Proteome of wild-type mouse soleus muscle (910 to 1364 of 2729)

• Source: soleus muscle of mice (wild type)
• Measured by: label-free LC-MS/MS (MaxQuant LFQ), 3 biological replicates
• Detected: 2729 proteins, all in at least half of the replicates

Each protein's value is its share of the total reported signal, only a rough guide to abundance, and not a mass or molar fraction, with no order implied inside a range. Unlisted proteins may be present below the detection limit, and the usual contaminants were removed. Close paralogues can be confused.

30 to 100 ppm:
Mth938 domain-containing protein (Aamdc); Alanyl-tRNA editing protein Aarsd1 (Aarsd1); Iron-sulfur clusters transporter ABCB7, mitochondrial (Abcb7); Acetyl-CoA carboxylase 2 (Acacb); Lysophosphatidic acid phosphatase type 6 (Acp6); ADP-ribosylhydrolase ARH1 (Adprh); Ahnak2; Amine oxidase [copper-containing] 3 (Aoc3); AP-2 complex subunit alpha-2 (Ap2a2); Methylthioribulose-1-phosphate dehydratase (Apip); Adipocyte plasma membrane-associated protein (Apmap); Rho GDP-dissociation inhibitor 2 (Arhgdib); ADP-ribosylation factor-like protein 8B (Arl8b); Aspartoacylase (Aspa).
V-type proton ATPase subunit B, brain isoform (Atp6v1b2); Biglycan (Bgn); 3'(2'),5'-bisphosphate nucleotidase 1 (Bpnt1); Complement C4-B (C4b); Cullin-associated NEDD8-dissociated protein 1 (Cand1); Hsp90 co-chaperone Cdc37 (Cdc37); Complement factor D (Cfd); Coiled-coil-helix-coiled-coil-helix domain-containing protein 2 (Chchd2); ATP-dependent Clp protease proteolytic subunit, mitochondrial (Clpp); Clathrin light chain B (Cltb); Clusterin (Clu); Collagen alpha-2(VI) chain (Col6a2); Catechol O-methyltransferase (Comt); COP9 signalosome complex subunit 7a (Cops7a).
2-methoxy-6-polyprenyl-1,4-benzoquinol methylase, mitochondrial (Coq5); Serine/threonine-protein phosphatase CPPED1 (Cpped1); CYFIP-related Rac1 interactor B (Cyrib); D-glutamate cyclase, mitochondrial (Dglucy); Dehydrogenase/reductase SDR family member 7C (Dhrs7c); DnaJ homolog subfamily A member 4 (Dnaja4); Dihydropyrimidinase-like 3 (Dpysl3); EH domain-containing protein 4 (Ehd4); Eukaryotic translation initiation factor 3 subunit B (Eif3b); Eukaryotic translation initiation factor 3 subunit F (Eif3f); Eukaryotic translation initiation factor 3 subunit L (Eif3l); Eukaryotic translation initiation factor 4E (Eif4e); Fructose-1,6-bisphosphatase isozyme 2 (Fbp2); Fetuin-B (Fetub).
Peptidyl-prolyl cis-trans isomerase FKBP4 (Fkbp4); Dimethylaniline monooxygenase [N-oxide-forming] 2 (Fmo2); Protein farnesyltransferase/geranylgeranyltransferase type-1 subunit alpha (Fnta); Fibrous sheath-interacting protein 2 (Fsip2); Frataxin, mitochondrial (Fxn); Ras GTPase-activating protein-binding protein 1 (G3bp1); Guanidinoacetate N-methyltransferase (Gamt); Guanylate-binding protein 9 (Gbp9); Glutaryl-CoA dehydrogenase, mitochondrial (Gcdh); Glutaredoxin-related protein 5, mitochondrial (Glrx5); Glutaminase kidney isoform, mitochondrial (Gls); GMP synthase [glutamine-hydrolyzing] (Gmps); Guanine nucleotide-binding protein G(s) subunit alpha isoforms short (Gnas); Alanine aminotransferase 2 (Gpt2).
Glutathione peroxidase 1 (Gpx1); Phospholipid hydroperoxide glutathione peroxidase GPX4 (Gpx4); Glutathione S-transferase Mu 7 (Gstm7); GDH/6PGL endoplasmic bifunctional protein (H6pd); Histidine--tRNA ligase, cytoplasmic (Hars1); Protein-cysteine N-palmitoyltransferase HHAT-like protein (Hhatl); Heterogeneous nuclear ribonucleoprotein F (Hnrnpf); Histidine-rich glycoprotein (Hrg); Heat shock protein 105 kDa (Hsph1); E3 ubiquitin-protein ligase HUWE1 (Huwe1); Immunoglobulin heavy constant gamma 2B (Ighg2b); Inhibitor of carbonic anhydrase (Inhca); Importin-7 (Ipo7); Integrin beta-1 (Itgb1).
Inter-alpha-trypsin inhibitor heavy chain H1 (Itih1); Inter alpha-trypsin inhibitor, heavy chain 4 (Itih4); Junctophilin-2 (Jph2); Junctional sarcoplasmic reticulum protein 1 (Jsrp1); Katanin p60 ATPase-containing subunit A-like 2 (Katnal2/Afg2a); Keratocan (Kera); Kinesin-like protein KIF1B (Kif1b); Importin subunit alpha-3 (Kpna4); Kinectin 1 (Ktn1); Endoribonuclease LACTB2 (Lactb2); Laminin subunit beta-2 (Lamb2); Leucine carboxyl methyltransferase 1 (Lcmt1); Galectin-related protein (Lgalsl); Phospholysine phosphohistidine inorganic pyrophosphate phosphatase (Lhpp).
Alpha-2-macroglobulin receptor-associated protein (Lrpap1); Amine oxidase [flavin-containing] B (Maob); Mitogen-activated protein kinase 1 (Mapk1); Microtubule-associated protein RP/EB family member 2 (Mapre2); Microtubule-associated protein tau (Mapt); Methylcrotonoyl-CoA carboxylase subunit alpha, mitochondrial (Mccc1); Methylcrotonoyl-CoA carboxylase beta chain, mitochondrial (Mccc2); Protein MEMO1 (Memo1); MICOS complex subunit MIC13 (Micos13); Large ribosomal subunit protein mL63 (Mrpl57); Methionine-R-sulfoxide reductase B3, mitochondrial (Msrb3); Metaxin-2 (Mtx2); NEDD8-activating enzyme E1 regulatory subunit (Nae1); NADH dehydrogenase [ubiquinone] 1 alpha subcomplex subunit 3 (Ndufa3).
NADH dehydrogenase [ubiquinone] 1 beta subcomplex subunit 2, mitochondrial (Ndufb2); E3 ubiquitin-protein ligase NEDD4 (Nedd4); NFU1 iron-sulfur cluster scaffold homolog, mitochondrial (Nfu1); Deaminated glutathione amidase (Nit1); Nucleoside diphosphate kinase A (Nme1); Nuclear protein localization protein 4 homolog (Nploc4); Nucleophosmin (Npm1); U8 snoRNA-decapping enzyme (Nudt16); Alpha-1-acid glycoprotein 1 (Orm1); Platelet-activating factor acetylhydrolase IB subunit alpha2 (Pafah1b2); Pre-B-cell leukemia transcription factor-interacting protein 1 (Pbxip1); Poly(rC)-binding protein 2 (Pcbp2); Prenylcysteine oxidase 1 (Pcyox1); Protein disulfide-isomerase A4 (Pdia4).
Xaa-Pro dipeptidase (Pepd); Prefoldin subunit 2 (Pfdn2); Phosphoglucomutase-like protein 5 (Pgm5); 5-phosphohydroxy-L-lysine phospho-lyase (Phykpl); Peptidyl-prolyl cis-trans isomerase NIMA-interacting 1 (Pin1); Xaa-Arg dipeptidase (Pm20d2); Phosphomannomutase 2 (Pmm2); Mitochondrial-processing peptidase subunit beta (Pmpcb); Serum paraoxonase/lactonase 3 (Pon3); Peptidyl-prolyl cis-trans isomerase D (Ppid); Protein phosphatase 1A (Ppm1a); Protein phosphatase inhibitor 2 (Ppp1r2); Palmitoyl-protein thioesterase 1 (Ppt1); Protein arginine N-methyltransferase 1 (Prmt1).
26S proteasome non-ATPase regulatory subunit 5 (Psmd5); Prostaglandin E synthase 3 (Ptges3); Transcriptional activator protein Pur-alpha (Pura); UPF0598 protein C8orf82 homolog (Q8VE95); Ras-related protein Rab-18 (Rab18); Ras-related protein Rab-1B (Rab1b); Small ribosomal subunit protein RACK1 (Rack1); Ran-specific GTPase-activating protein (Ranbp1); Small ribosomal subunit protein uS3 (Rps3); Small ribosomal subunit protein eS4 (Rps4x); Small ribosomal subunit protein eS7 (Rps7); Protein S100-A4 (S100a4); Phosphatidylinositol-3-phosphatase SAC1 (Sacm1l); Sorting and assembly machinery component 50 homolog (Samm50).
Secernin-2 (Scrn2); Epimerase family protein SDR39U1 (Sdr39u1); Septin-2 (Septin2); Septin-7 (Septin7); Alpha-1-antitrypsin 1-4 (Serpina1d); Leukocyte elastase inhibitor A (Serpinb1a); Alpha-sarcoglycan (Sgca); Endophilin-B1 (Sh3glb1); NAD-dependent protein deacylase sirtuin-5, mitochondrial (Sirt5); S-phase kinase-associated protein 1 (Skp1); Electrogenic aspartate/glutamate antiporter SLC25A13, mitochondrial (Slc25a13); Long-chain fatty acid transport protein 1 (Slc27a1); Smoothelin-like protein 2 (Smtnl2); Sorcin (Sri).
Signal transducer and activator of transcription 5B (Stat5b); Small ubiquitin-related modifier 2 (Sumo2); TIP41-like protein (Tiprl); Thioredoxin, mitochondrial (Txn2); NEDD8-activating enzyme E1 catalytic subunit (Uba3); UBX domain-containing protein 1 (Ubxn1); Cytochrome b-c1 complex subunit 10 (Uqcr11); Ubiquitin carboxyl-terminal hydrolase 9X (Usp9x); Utrophin (Utrn); Vesicle-associated membrane protein-associated protein A (Vapa); Vacuolar protein sorting-associated protein 35 (Vps35); 14-3-3 protein eta (Ywhah); 14-3-3 protein theta (Ywhaq).

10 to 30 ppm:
Mitochondrial potassium channel ATP-binding subunit (Abcb8); ATP-binding cassette sub-family E member 1 (Abce1); ATP-citrate synthase (Acly); Acetyl-coenzyme A synthetase, cytoplasmic (Acss2); Alpha-actinin-4 (Actn4); Acylphosphatase-1 (Acyp1); Acireductone dioxygenase (Adi1); Proteasomal ubiquitin receptor ADRM1 (Adrm1); Afamin (Afm); 1-acyl-sn-glycerol-3-phosphate acyltransferase gamma (Agpat3); Activator of 90 kDa heat shock protein ATPase homolog 1 (Ahsa1); Aminoacyl tRNA synthase complex-interacting multifunctional protein 2 (Aimp2); RAC-beta serine/threonine-protein kinase (Akt2); 4-trimethylaminobutyraldehyde dehydrogenase (Aldh9a1); Ankyrin-2 (Ank2); Acidic leucine-rich nuclear phosphoprotein 32 family member A (Anp32a); Aminopeptidase N (Anpep); Aldehyde oxidase 1 (Aox1); Apolipoprotein E (Apoe); Aquaporin-1 (Aqp1); E3 ubiquitin-protein ligase ARIH1 (Arih1); Ecto-ADP-ribosyltransferase 3 (Art3); Outer mitochondrial transmembrane helix translocase (Atad1); ATP synthase mitochondrial F1 complex assembly factor 1 (Atpaf1); BAG family molecular chaperone regulator 2 (Bag2); Large proline-rich protein BAG6 (Bag6); Basal cell adhesion molecule (Bcam); B-cell receptor-associated protein 31 (Bcap31).
Mitochondrial chaperone BCS1 (Bcs1l); BolA-like protein 1 (Bola1); BolA-like protein 2 (Bola2); Transcription factor BTF3 (Btf3); Complement C5 (C5); Adenylyl cyclase-associated protein 1 (Cap1); Calpastatin (Cast); Caveolae-associated protein 4 (Cavin4); Carbonyl reductase [NADPH] 2 (Cbr2); Cerebral dopamine neurotrophic factor (Cdnf); Protein CDV3 (Cdv3); Charged multivesicular body protein 4b (Chmp4b); Cysteine and histidine-rich domain-containing protein 1 (Chordc1); Anamorsin (Ciapin1); Chloride intracellular channel protein 1 (Clic1); Collagen alpha-1(XV) chain (Col15a1); COP9 signalosome complex subunit 8 (Cops8); Ubiquinone biosynthesis O-methyltransferase, mitochondrial (Coq3); Cytochrome c oxidase subunit 7A2, mitochondrial (Cox7a2); Cytochrome c oxidase subunit 7A2-like, mitochondrial (Cox7a2l); Cytochrome c oxidase subunit 7B, mitochondrial (Cox7b); Cytochrome c oxidase subunit 7C, mitochondrial (Cox7c); Cysteine-rich protein 1 (Crip1); Crk-like protein (Crkl); Cold shock domain-containing protein E1 (Csde1); Cullin-2 (Cul2); Cullin-3 (Cul3); Cullin-4A (Cul4a).
Cytoglobin (Cygb); CXXC motif containing zinc binding protein (Czib); Dystroglycan 1 (Dag1); DAZ-associated protein 1 (Dazap1); m7GpppX diphosphatase (Dcps); DCN1-like protein 2 (Dcun1d2); Putative hydrolase DDAH2 (Ddah2); ATP-dependent RNA helicase DDX3Y (Ddx3y); DnaJ homolog subfamily B member 4 (Dnajb4); DnaJ homolog subfamily C member 11 (Dnajc11); Cytoplasmic dynein 1 intermediate chain 2 (Dync1i2); Early endosome antigen 1 (Eea1); Eukaryotic translation initiation factor 2 subunit 1 (Eif2s1); Eukaryotic translation initiation factor 2 subunit 3, X-linked (Eif2s3x); Eukaryotic translation initiation factor 3 subunit D (Eif3d); Eukaryotic translation initiation factor 3 subunit E (Eif3e); Eukaryotic translation initiation factor 3 subunit H (Eif3h); Eukaryotic translation initiation factor 3 subunit I (Eif3i); Eukaryotic translation initiation factor 3 subunit M (Eif3m); Eukaryotic translation initiation factor 4H (Eif4h); Eukaryotic translation initiation factor 6 (Eif6); ELAV-like protein 1 (Elavl1); Echinoderm microtubule-associated protein-like 1 (Eml1); Laforin (Epm2a); Endoplasmic reticulum aminopeptidase 1 (Erap1); Extended synaptotagmin-1 (Esyt1); Electron transfer flavoprotein regulatory factor 1 (Etfrf1); Prothrombin (F2).
Protein FAM114A2 (Fam114a2); Protein FAM136A (Fam136a); Adrenodoxin, mitochondrial (Fdx1); FAD synthase (Flad1); Flavin-containing monooxygenase 1 (Fmo1); RNA-binding protein FXR1 (Fxr1); FYVE and coiled-coil domain-containing protein 1 (Fyco1); Neutral alpha-glucosidase C (Ganc); Gbp6; Glycine cleavage system H protein, mitochondrial (Gcsh); GTPase IMAP family member 4 (Gimap4); Gm8730; Guanine nucleotide-binding protein subunit alpha-11 (Gna11); Growth factor receptor-bound protein 14 (Grb14); Glutathione synthetase (Gss); Glutathione S-transferase theta-1 (Gstt1); Histone H1.0 (H1-0); Histone H1.2 (H1-2); Histone H3.2 (H3c2); Histidine ammonia-lyase (Hal); Holocytochrome c-type synthase (Hccs); Guanosine-3',5'-bis(diphosphate) 3'-pyrophosphohydrolase MESH1 (Hddc3); Adenosine 5'-monophosphoramidase HINT3 (Hint3); Porphobilinogen deaminase (Hmbs); Heterogeneous nuclear ribonucleoproteins C1/C2 (Hnrnpc); Heterogeneous nuclear ribonucleoprotein M (Hnrnpm); (3R)-3-hydroxyacyl-CoA dehydrogenase (Hsd17b8); Heat shock protein beta-8 (Hspb8).
Hydrocephalus-inducing protein (Hydin); Immunoglobulin heavy constant mu (Ighm); Ig heavy chain V region AC38 205.12 (Ighv1-31); Immunoglobulin kappa variable 4-57 (Igkv4-57); Iron-sulfur cluster assembly 2 homolog, mitochondrial (Isca2); Integrin alpha-7 (Itga7); Inter-alpha-trypsin inhibitor heavy chain H2 (Itih2); Junctophilin-1 (Jph1); Kelch-like protein 40 (Klhl40); Laminin subunit beta-1 (Lamb1); Lysosome-associated membrane glycoprotein 1 (Lamp1); Ragulator complex protein LAMTOR3 (Lamtor3); Glutathione S-transferase LANCL1 (Lancl1); Galectin-3 (Lgals3); LIM and calponin homology domains-containing protein 1 (Limch1); Hormone-sensitive lipase (Lipe); Prelamin-A/C (Lmna); Lipoprotein lipase (Lpl); Tyrosine-protein kinase Lyn (Lyn); Mesencephalic astrocyte-derived neurotrophic factor (Manf); Dual specificity mitogen-activated protein kinase kinase 2 (Map2k2); Mitogen-activated protein kinase 3 (Mapk3); Mitogen-activated protein kinase 9 (Mapk9); MAP kinase-activated protein kinase 2 (Mapkapk2); Matrin-3 (Matr3); Muscleblind-like protein 1 (Mbnl1/Mbnl2); Calcium uniporter protein, mitochondrial (Mcu); Methionine aminopeptidase 2 (Metap2).
Lactadherin (Mfge8); Glutathione S-transferase 3, mitochondrial (Mgst3); MICOS complex subunit Mic10 (Micos10); Protein MIX23 (Mix23); Malonyl-CoA decarboxylase, mitochondrial (Mlycd); RNA-binding protein Musashi homolog 2 (Msi2); Mitochondrial peptide methionine sulfoxide reductase (Msra); NADH-ubiquinone oxidoreductase chain 5 (Mtnd5); Major urinary protein 2 (Mup2); Major vault protein (Mvp); Myosin light polypeptide 6 (Myl6); N-acetylneuraminate-9-phosphate synthase (Nans); Nucleosome assembly protein 1-like 1 (Nap1l1); NADH dehydrogenase [ubiquinone] 1 alpha subcomplex subunit 1 (Ndufa1); Cysteine desulfurase (Nfs1); NHL repeat-containing protein 2 (Nhlrc2); Neurolysin, mitochondrial (Nln); Nucleolar protein 3 (Nol3); Probable aminopeptidase NPEPL1 (Npepl1); Nebulin-related-anchoring protein (Nrap); Vesicle-fusing ATPase (Nsf); RNA cytosine C(5)-methyltransferase NSUN2 (Nsun2); Cytosolic purine 5'-nucleotidase (Nt5c2); 5'-nucleotidase domain-containing protein 3 (Nt5dc3); Nuclear migration protein nudC (Nudc); Peroxisomal coenzyme A diphosphatase NUDT7 (Nudt7); OCIA domain-containing protein 1 (Ociad1); UDP-N-acetylglucosamine--peptide N-acetylglucosaminyltransferase 110 kDa subunit (Ogt).
Optic atrophy 3 protein homolog (Opa3); 3-oxoacyl-[acyl-carrier-protein] synthase, mitochondrial (Oxsm); Ig kappa chain V-V region HP 93G7 (P01645); Protein kinase C and casein kinase II substrate protein 3 (Pacsin3); Serine/threonine-protein kinase PAK 2 (Pak2); Ethanolamine-phosphate cytidylyltransferase (Pcyt2); PGC-1 and ERR-induced regulator in muscle protein 1 (Perm1); Prefoldin subunit 5 (Pfdn5); ATP-dependent 6-phosphofructokinase, liver type (Pfkl); Phosphoacetylglucosamine mutase (Pgm3); Phosphoethanolamine/phosphocholine phosphatase (Phospho1); Phytanoyl-CoA dioxygenase domain-containing protein 1 (Phyhd1); cAMP-dependent protein kinase inhibitor alpha (Pkia); Putative phospholipase B-like 2 (Plbd2); Podocalyxin (Podxl); Protein phosphatase methylesterase 1 (Ppme1); Protein phosphatase 1 regulatory subunit 1A (Ppp1r1a); Serine/threonine-protein phosphatase 2A 56 kDa regulatory subunit alpha isoform (Ppp2r5a); Serine/threonine-protein phosphatase 2A 56 kDa regulatory subunit (Ppp2r5d); Calcineurin subunit B type 1 (Ppp3r1); 5'-AMP-activated protein kinase catalytic subunit alpha-2 (Prkaa2); cAMP-dependent protein kinase catalytic subunit beta (Prkacb); Glucosidase 2 subunit beta (Prkcsh); cGMP-dependent protein kinase 1 (Prkg1); Protein arginine N-methyltransferase 5 (Prmt5); Proline-rich protein 33 (Prr33); Protein PRRC1 (Prrc1); Peroxiredoxin-like 2A (Prxl2a).
26S proteasome non-ATPase regulatory subunit 9 (Psmd9); Prostaglandin reductase-3 (Ptgr3); Prothymosin alpha (Ptma); Parathymosin (Ptms); Putative peptidyl-tRNA hydrolase PTRHD1 (Ptrhd1); Queuosine 5'-phosphate N-glycosylase/hydrolase (QNG1); Ras-related protein Rab-21 (Rab21); Ras-related protein Rab-5C (Rab5c); Geranylgeranyl transferase type-2 subunit alpha (Rabggta); UV excision repair protein RAD23 (Rad23a); Histone-binding protein RBBP7 (Rbbp7); Serine hydrolase RBBP9 (Rbbp9); Riboflavin kinase (Rfk); Renalase (Rnls); Small ribosomal subunit protein eS12 (Rps12); Small ribosomal subunit protein uS15 (Rps13); Small ribosomal subunit protein uS11 (Rps14); Small ribosomal subunit protein uS9 (Rps16); Small ribosomal subunit protein uS13 (Rps18); Small ribosomal subunit protein eS19 (Rps19); Small ribosomal subunit protein uS7 (Rps5); Small ribosomal subunit protein eS6 (Rps6); Small ribosomal subunit protein eS8 (Rps8); Ras-related GTP-binding protein A (Rraga/Rragb); Ras suppressor protein 1 (Rsu1); RNA-splicing ligase RtcB homolog (Rtcb); RNA transcription, translation and transport factor protein (RTRAF); Protein S100-A11 (S100a11).
Deoxynucleoside triphosphate triphosphohydrolase SAMHD1 (Samhd1); Serine/threonine-protein kinase SBK2 (Sbk2); Succinate dehydrogenase [ubiquinone] cytochrome b small subunit, mitochondrial (Sdhd); Protein SEC13 homolog (Sec13); Vesicle-trafficking protein SEC22b (Sec22b); Protein transport protein Sec23A (Sec23a); Selenide, water dikinase 1 (Sephs1); Septin-8 (Septin8); Serine hydrolase-like protein (Serhl); Corticosteroid-binding globulin (Serpina6); Protein SET (Set); Histone-lysine N-methyltransferase SETD7 (Setd7); Beta-sarcoglycan (Sgcb); Delta-sarcoglycan (Sgcd); Small glutamine-rich tetratricopeptide repeat-containing protein alpha (Sgta); NAD-dependent protein deacetylase sirtuin-2 (Sirt2); Mitochondrial coenzyme A transporter SLC25A42 (Slc25a42); Solute carrier family 2, facilitated glucose transporter member 4 (Slc2a4); Gamma-synuclein (Sncg); Beta-1-syntrophin (Sntb1); Sorting nexin-2 (Snx2); Sorting nexin-3 (Snx3); Extracellular superoxide dismutase [Cu-Zn] (Sod3); Sorbin and SH3 domain-containing protein 2 (Sorbs2); Spectrin beta chain, non-erythrocytic 1 (Sptbn1); Stromal interaction molecule 1 (Stim1); Striatin-3 (Strn3); Syncoilin (Sync).
TAR DNA-binding protein 43 (Tardbp); Tubulin-specific chaperone A (Tbca); TFG protein (Tfg); Threonine synthase-like 2 (Thnsl2); Mitochondrial import inner membrane translocase subunit Tim13 (Timm13); Mitochondrial import inner membrane translocase subunit Tim8 A (Timm8a1); Mitochondrial import inner membrane translocase subunit Tim9 (Timm9); Transmembrane emp24 domain-containing protein 10 (Tmed10); Transmembrane protein 65 (Tmem65); Methyltransferase like 7A1 (Tmt1a); Toll-interacting protein (Tollip); Tripeptidyl-peptidase 1 (Tpp1); Transcription intermediary factor 1-beta (Trim28); Tripartite motif-containing protein 54 (Trim54); Translin-associated protein X (Tsnax); Tubulin alpha-1A chain (Tuba1a); Tubulin alpha-8 chain (Tuba8); Tubulin beta-5 chain (Tubb5); Thioredoxin domain-containing protein 17 (Txndc17); SUMO-activating enzyme subunit 2 (Uba2); Ubiquitin-associated domain-containing protein 1 (Ubac1); Ubiquitin-protein ligase E3A (Ube3a); Ubiquilin-1 (Ubqln1); E3 ubiquitin-protein ligase UBR4 (Ubr4); Ubiquitin carboxyl-terminal hydrolase isozyme L5 (Uchl5); Ubiquitin-fold modifier-conjugating enzyme 1 (Ufc1); Ubiquitin recognition factor in ER-associated degradation protein 1 (Ufd1); General vesicular transport factor p115 (Uso1).
Ubiquitin carboxyl-terminal hydrolase 15 (Usp15); Ubiquitin carboxyl-terminal hydrolase 4 (Usp4); Prefoldin subunit 3 (Vbp1); Vacuolar protein sorting-associated protein VTA1 homolog (Vta1); Exportin-1 (Xpo1); Y-box-binding protein 1 (Ybx1); Synaptobrevin homolog YKT6 (Ykt6); Centromere/kinetochore protein zw10 homolog (Zw10).